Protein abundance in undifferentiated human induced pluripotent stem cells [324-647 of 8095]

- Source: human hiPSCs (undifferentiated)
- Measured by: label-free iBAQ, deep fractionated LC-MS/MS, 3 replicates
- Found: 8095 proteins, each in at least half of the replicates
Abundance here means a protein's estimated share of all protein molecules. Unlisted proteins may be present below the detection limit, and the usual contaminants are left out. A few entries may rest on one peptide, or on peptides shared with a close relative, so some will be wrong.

Rank	Gene	Share (ppm)
324	NAP1L4	530
325	PSMD1	530
326	HMGB3	530
327	EFTUD2	530
328	LMNB2	530
329	ATP2A2	530
330	HNRNPF	530
331	RARS1	520
332	VDAC1	520
333	PSMC2	520
334	FABP5	520
335	RPL36	520
336	PDCD6IP	520
337	EIF3B	520
338	MKI67	520
339	RANBP2	520
340	ASNS	520
341	APEX1	510
342	TMPO	510
343	PHB1	510
344	CBS	510
345	CALD1	510
346	RANBP1	500
347	PRKCSH	500
348	GDI1	500
349	RPL21	500
350	H1-4	500
351	SF3A1	500
352	GCN1	500
353	PSMA1	500
354	CTNNA1	500
355	NES	490
356	RPL24	490
357	SLC3A2	490
358	SLC25A3	490
359	EIF3I	490
360	ACACA	480
361	FKBP3	480
362	SNRPD2	480
363	ANXA6	480
364	RPL23A	480
365	GARS1	480
366	SUMO3	480
367	FDPS	480
368	RPS28	480
369	NARS1	480
370	H1-5	480
371	H2AZ1	480
372	RPS5	470
373	DHX15	470
374	AP2B1	470
375	YWHAB	470
376	UROD	470
377	CSDE1	470
378	PSMD11	470
379	BUB3	470
380	PSMA7	460
381	MDN1	460
382	EEF1B2	460
383	SRSF6	460
384	SMARCA5	460
385	RPL28	450
386	SEPTIN9	450
387	SRSF7	450
388	RAB11B	450
389	PSMA4	450
390	MSH6	450
391	PSMA5	450
392	PSMC4	450
393	YBX1	450
394	RBM14	440
395	NPEPPS	440
396	TOP2B	440
397	EIF3L	440
398	MYL12B	440
399	NUMA1	440
400	ATP1A1	440
401	NUP93	440
402	PSMC6	430
403	ACOT7	430
404	HDLBP	430
405	PODXL	420
406	RPS21	420
407	G3BP2	420
408	TAGLN	420
409	EIF4B	420
410	HNRNPR	420
411	RTCB	410
412	RANGAP1	410
413	FDFT1	410
414	PSMD13	410
415	YWHAG	410
416	API5	410
417	HNRNPH3	410
418	RPS26	410
419	PPP1CA	400
420	UBE2N	400
421	CAPZB	400
422	IMMT	400
423	HMGB2	400
424	DDX1	400
425	SMC3	400
426	CDK1	400
427	CKAP4	400
428	NAA15	390
429	SF3B2	390
430	PLEC	380
431	ZYX	380
432	SARNP	380
433	GOT2	380
434	H3-7	380
435	COPB2	380
436	PSMD4	380
437	SNRPD3	380
438	TPP2	380
439	UBR4	380
440	PSAP	380
441	MARS1	380
442	GFPT1	380
443	RPL14	380
444	PRPF19	380
445	FBL	380
446	CBX5	380
447	GLG1	380
448	ADAR	380
449	CLDN6	370
450	ABCE1	370
451	ARF3	370
452	ALDH7A1	370
453	PSMA3	370
454	PSMC5	370
455	RPN1	370
456	RTN4	370
457	DDX6	370
458	EIF2S1	370
459	ADH5	370
460	VARS1	360
461	RPL15	360
462	XPO1	360
463	RPL10	360
464	ACAT2	360
465	RBM4	360
466	COX4I1	360
467	PSME3	360
468	USO1	360
469	CDC37	350
470	DUT	350
471	UPF1	350
472	LASP1	350
473	ALDH18A1	350
474	CTSD	350
475	SMC1A	340
476	PSMC3	340
477	CTTN	340
478	CLIC4	340
479	PSMD6	340
480	NLN	340
481	CTPS1	340
482	RPS29	340
483	PPAT	340
484	H2AC6	340
485	NAP1L1	330
486	RHOA	330
487	ERP29	330
488	LAMB1	330
489	TUBB3	330
490	SNRNP70	330
491	RPL35A	330
492	SUPT16H	330
493	RPL18A	330
494	EIF3H	320
495	HNRNPAB	320
496	UQCRC1	320
497	ALYREF	320
498	FGF2	320
499	GNB1	320
500	SGTA	320
501	PSMB6	320
502	MAP1B	320
503	HINT1	320
504	PPA1	320
505	GLUD1	320
506	CCAR2	320
507	CHD4	320
508	RPL34	320
509	TNPO1	310
510	PSMB4	310
511	RAD23B	310
512	PDHB	310
513	FXR1	310
514	ACTR3	310
515	PTBP2	310
516	AKAP12	310
517	CTNND1	310
518	EIF4G2	310
519	KHDRBS1	310
520	NUP153	300
521	SRSF2	300
522	DNAJA1	300
523	DNMT3B	300
524	RPL19	300
525	SNRPD1	300
526	CNN3	300
527	LRRC47	300
528	RALY	300
529	LTA4H	300
530	PSMB5	300
531	BZW1	300
532	SSRP1	300
533	EIF5	290
534	ELAVL1	290
535	PPM1G	290
536	PRDX4	290
537	SRSF3	290
538	SMARCA4	290
539	ATP5PO	290
540	ATP5PB	290
541	TPM2	290
542	JPT1	290
543	FUBP3	280
544	FADS2	280
545	HK2	280
546	SSBP1	280
547	DDX21	280
548	OTUB1	280
549	AIMP1	280
550	UGDH	280
551	ZCCHC8	270
552	JPT2	270
553	RAC1	270
554	G6PD	270
555	PSMB2	270
556	RAB35	270
557	SRP14	270
558	TRIM71	270
559	NAT10	270
560	SF3A3	270
561	ANXA2	270
562	ITGB1	270
563	COPB1	270
564	HNRNPA0	270
565	APOE	270
566	RPL11	270
567	RRM1	270
568	CANX	260
569	FARSB	260
570	TUBB2B	260
571	UBAP2L	260
572	LARP1	260
573	DNMT1	260
574	PDCD11	260
575	RAB7A	260
576	TJP1	260
577	FEN1	260
578	ECPAS	260
579	OLA1	260
580	PRDX3	260
581	PAFAH1B1	260
582	PSMB1	260
583	DNAJC7	260
584	DDX42	260
585	PLS3	260
586	USP5	260
587	BCAT1	250
588	SUGT1	250
589	BANF1	250
590	TARDBP	250
591	ATXN2L	250
592	RRBP1	250
593	SRSF9	250
594	TNKS1BP1	250
595	CBX3	250
596	POLD1	250
597	ESYT1	250
598	AP2A1	250
599	TJP2	250
600	KRT19	250
601	CNBP	250
602	CNOT1	250
603	ARHGDIA	250
604	SFRP2	250
605	TXNDC17	250
606	HARS1	240
607	LAP3	240
608	RPN2	240
609	SEPTIN2	240
610	PGRMC1	240
611	TXNL1	240
612	ATP5F1C	240
613	PUF60	240
614	CS	240
615	CKAP5	240
616	EML4	240
617	PSIP1	240
618	CPSF6	240
619	CALU	240
620	SARS1	240
621	MTREX	230
622	EIF3F	230
623	SEPTIN11	230
624	RPS24	230
625	ACO2	230
626	ADSL	230
627	NHERF1	230
628	LRG1	230
629	SLC2A3	230
630	NOP56	230
631	GLRX3	230
632	AFDN	230
633	ALDH9A1	230
634	DPP3	230
635	ALDOC	230
636	RAB1B	230
637	CAPZA2	230
638	SNU13	230
639	CKB	220
640	IPO4	220
641	GNAI2	220
642	TCERG1	220
643	SKP1	220
644	KTN1	220
645	TXNDC5	220
646	IGF2R	220
647	CBR1	220